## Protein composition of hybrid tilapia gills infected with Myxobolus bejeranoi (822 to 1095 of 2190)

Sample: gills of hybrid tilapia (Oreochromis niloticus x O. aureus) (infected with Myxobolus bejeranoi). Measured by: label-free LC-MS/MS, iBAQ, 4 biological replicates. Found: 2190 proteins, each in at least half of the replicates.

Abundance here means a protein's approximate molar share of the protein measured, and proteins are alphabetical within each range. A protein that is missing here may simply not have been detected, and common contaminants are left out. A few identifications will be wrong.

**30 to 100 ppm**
- acaa2 acetyl-CoA acyltra
- acadvl acyl-CoA dehydrog
- acot13 acyl-CoA thioest
- add3a gamma-adducin
- adrm1 proteasomal ubiquitin
- AHCYL2 adenosylhomocystein
- aip aryl hydrocarbon rece
- akr1b1.2 aldose reductase
- alyref Aly/REF export fac
- anp32b acidic (leucine-r
- api5 apoptosis inhibitor
- apoa4a apolipoprotein A
- arcn1b archain 1
- arf5 ADP-ribosylation fa
- atp2a1l sarcoplasmic/endo
- atp2b4 plasma membrane c
- atp6v1d ATPase H+ transp
- atp6v1e1b ATPase H+ tran
- A_TRINITY_DN137_c0_g1_i16_i1.p2
- bcap29 B cell receptor a
- bdh2 3-hydroxybutyrate de
- blmh bleomycin hydrolas
- blvra biliverdin reductas
- c1qbp complement C1q bindin
- c3b.2 complement C3
- c8g complement C8 gamma c
- calub calumenin-B
- cand1 cullin-associated
- canx calnexin
- capza1b F-actin-capping
- CASP6 caspase-6
- casq2 calsequestrin-2
- cavin2b caveolae associ
- cbr1 Oreochromis niloticus
- cbx1 chromobox 1
- cbx5 chromobox 5
- cd81a CD81 molecule
- cdkn2aipnl CDKN2A inter
- ciapin1 cytokine induced a
- cldni claudin i
- clic3 chloride intracell
- cntfr ciliary neurotrophi
- COL6A2 collagen alpha-2(VI
- COL6A3 collagen type VI al
- comtd1 catechol-O-methy
- copb2 coatomer subunit b
- cope coatomer protein co
- copz1 coatomer protein
- cox5b2 cytochrome c oxi
- cpb2 carboxypeptidase B2
- cpne3 copine-3
- csk tyrosine-protein kin
- cthl cystathionine gamma
- CTNND1 catenin delta-1
- ctsz cathepsin Z
- cyc1 cytochrome c1, heme
- cyfip1 cytoplasmic FMR1
- C_TRINITY_DN1536174_c0_g1_i1_i1.p1
- dbi diazepam binding inh
- dcn Oreochromis niloticu
- ddost dolichyl-diphospho
- ddx5 probable ATP-dependent
- D_TRINITY_DN71983_c0_g1_i1_i1.p1
- ech1 delta(3,5)-Delta(2,
- eftud2 elongation factor
- EIF3B eukaryotic transla
- eif3d eukaryotic transla
- eif3i eukaryotic transl
- eif3k eukaryotic transl
- eif4a2 eukaryotic trans
- ELAVL1 ELAV-like protei
- eloc elongin C
- eml2 echinoderm microtub
- ENSONIP00000002094.2 heme-binding protein soul5
- ENSONIP00000005953.2
- ENSONIP00000008463.2
- ENSONIP00000010566.1 tapasin
- ENSONIP00000012052.2 serine/arginine-rich splicing facto
- ENSONIP00000014034.1 myosin heavy chain, fast skeletal musc
- ENSONIP00000016044.2 interferon-induced protein 44
- ENSONIP00000016192.2 atrial natriuretic peptide receptor 2
- ENSONIP00000016271.1 TAP binding protein like
- ENSONIP00000018599.2 alpha-2-macroglobulin
- ENSONIP00000018830.1 alpha-synuclein
- ENSONIP00000019771.2
- ENSONIP00000020254.2
- ENSONIP00000020577.1 basement membrane-specific heparan su
- ENSONIP00000022016.2
- ENSONIP00000024711.1 RNA-binding protein with serine-rich
- ENSONIP00000025887.1 rho-related GTP-binding protein RhoG
- ENSONIP00000026530.2
- ENSONIP00000027239.1 plectin b
- ENSONIP00000028204.1 leucine-rich alpha-2-glycoprotein
- ENSONIP00000029128.1
- ENSONIP00000029263.1
- ENSONIP00000029915.1
- ENSONIP00000032584.1
- ENSONIP00000033027.1 elongin B
- ENSONIP00000034662.1 tryptase-2
- ENSONIP00000038910.1 myosin heavy chain, fast skeletal mu
- ENSONIP00000040940.1
- ENSONIP00000045192.1 RNA-binding motif, single-stranded-in
- ENSONIP00000045712.1 far upstream element-binding protein
- ENSONIP00000048063.1 GTPase IMAP family member 7-like
- ENSONIP00000053058.1 granzyme G
- ENSONIP00000054507.1 complement factor D
- ENSONIP00000056155.1 complement component c3a, duplicate
- ENSONIP00000057388.1
- ENSONIP00000060357.1 CD59 glycoprotein
- ENSONIP00000061720.1 protein tyrosine phosphatase receptor
- ENSONIP00000062830.1 protein kinase cAMP-activated cataly
- ENSONIP00000064955.1 TIA1 cytotoxic granule-associated RNA
- ENSONIP00000067380.1 extended synaptotagmin-like protein 1
- ENSONIP00000068295.1
- ENSONIP00000072301.1 epiplakin 1
- ENSONIP00000077539.1
- ENSONIP00000077880.1
- ENSONIP00000078773.1 ependymin
- ephx2 epoxide hydrolase
- eprs1 glutamyl-prolyl-tRN
- erap1b endoplasmic retic
- ewsr1b EWS RNA-binding p
- f11r.1 F11 receptor, tan
- fam49ba family with sequ
- fbln5 fibulin 5
- fermt3b fermitin family
- fh fumarate hydratase
- FHL2 four and a half LI
- fkbp1b FKBP prolyl isomer
- fkbp3 FKBP prolyl isomera
- fkbp4 FKBP prolyl isomera
- GANAB glucosidase II alph
- gfus.1 tissue specific t
- glod4 glyoxalase domain
- gmds GDP-mannose 4,6-de
- gpx4b phospholipid hydr
- gsna gelsolin
- gstk1 glutathione S-tra
- hcfc1a host cell factor
- hk2 hexokinase-2
- hnrnpa0b heterogeneous n
- hnrnpc heterogeneous nuc
- HNRNPH3 heterogeneous nuc
- hnrnpl2 heterogeneous n
- hnrnpub heterogeneous nuclea
- hp1bp3 heterochromatin p
- hsd17b12a hydroxysteroid
- hsp90aa1.1 heat shock prot
- iah1 isoamyl acetate hyd
- idh3b isocitrate dehydro
- igf2bp3 insulin like gro
- ilk integrin-linked prot
- iqgap1 IQ motif containing
- ivd isovaleryl-CoA dehy
- jpt1b Jupiter microtubul
- kars1 lysyl-tRNA syntheta
- kat2b histone acetyltran
- kctd12.2 potassium chann
- ktn1 kinectin 1
- lamtor5 late endosomal/l
- lcat lecithin-cholesterol
- lgals3a galectin-3
- MFAP4 microfibril-associated
- mgst1.2 microsomal glutathi
- mlec malectin
- mpc2b mitochondrial pyru
- myg1 linkage group 5 C12or
- myl2b myosin regulatory li
- myo1cb myosin IC
- MYOM1 myomesin 1b
- MYOM2 myomesin-2
- naga alpha-N-acetylgalact
- nap1l1 nucleosome assemb
- NARS1 asparaginyl-tRNA sy
- nccrp1 Oreochromis niloti
- ndufb5 NADH:ubiquinone
- ndufb9 NADH:ubiquinone ox
- ndufs6 NADH:ubiquinone
- NEB nebulin
- NID1 nidogen 1
- nit2 nitrilase family, m
- nmi N-myc and STAT inter
- nop56 NOP56 ribonucleopro
- npepl1 aminopeptidase li
- nudc nuclear distributi
- nudt5 nudix (nucleoside
- OGDH oxoglutarate dehyd
- ola1 obg-like ATPase 1
- oxct1a 3-oxoacid CoA-tr
- pabpn1 poly(A) binding p
- pak2a serine/threonine-p
- pcbd1 pterin-4-alpha-car
- PCBP2 poly(rC)-binding pro
- pcca propionyl-CoA carb
- pccb propionyl-CoA carbo
- pdap1a 28 kDa heat- and a
- pdcd4a programmed cell de
- pdcd6ip programmed cell
- pdlim3 PDZ and LIM domai
- pef1 penta-EF-hand domai
- pfdn1 prefoldin subunit
- pgrmc2 progesterone recept
- phpt1 14 kDa phosphohisti
- pklr pyruvate kinase L/R
- plp2b proteolipid prote
- ppa1b inorganic pyrophos
- ppifb peptidyl-prolyl cis
- ppl periplakin
- prkar1ab protein kinase,
- prkcaa protein kinase C,
- prkcsh protein kinase C s
- prss16 putative serine pro
- PSMA4 proteasome 20S subu
- psma6b proteasome subunit
- psmb1 proteasome 20S sub
- psmb4 proteasome 20S subun
- psmb8a proteasome 20S subu
- psmc3 proteasome 26S subu
- psmd1 proteasome 26S su
- psmd11b proteasome 26S subu
- psmd3 proteasome 26S subu
- psmd7 proteasome 26S sub
- psmd8 proteasome 26S su
- psme3 proteasome activator
- ptbp1a polypyrimidine t
- ptges prostaglandin E sy
- qars glutaminyl-tRNA syn
- rab25a ras-related prot
- RAB5C ras-related protein
- rad23a RAD23 homolog A, nuc
- rbp4 retinol binding pro
- rpl22l1 60S ribosomal prote
- rtn3 reticulon 3
- runx3 RUNX family transc
- sae1 SUMO1 activating en
- scpep1 serine carboxypeptid
- sdcbp2 syndecan binding
- sec11a SEC11 homolog A,
- sf3a3 splicing factor 3
- sf3b3 splicing factor 3b su
- si:dkey-19e4.5 si:dkey-19
- si:dkey-222f8.3 poly(U)-
- si:dkey-69o16.5 alpha-as
- slc20a1b sodium-dependen
- smx5
- spint1 serine peptidase in
- srsf9 serine/arginine-ri
- ssb small RNA binding ex
- ssr3 signal sequence rec
- stat1a signal transduce
- stip1 stress induced phos
- sucla2 succinate-CoA lig
- sult1st6 sulfotransferas
- sult6b1 sulfotransferase
- syncrip synaptotagmin b
- tardbpb TAR DNA-binding
- tars1 threonyl-tRNA synt
- tmed2 transmembrane p24 t
- tnnt2d troponin T2d, car
- tnnt3a troponin T type 3a (
- tppp3 tubulin polymeriza
- TRIP10 cdc42-interacting
- txndc12 thioredoxin doma
- txnl1 thioredoxin-like 1
- uap1l1 UDP-N-acetylhexosam
- ubxn1 UBX domain protein
- ugdh UDP-glucose 6-dehydr
- ugp2b UDP-glucose pyrophos
- urod uroporphyrinogen deca
- usp14 ubiquitin specifi
- usp5 ubiquitin specific
- vcanb versican b
- zgc:153317 linkage group
- zgc:162944 ES1 protein h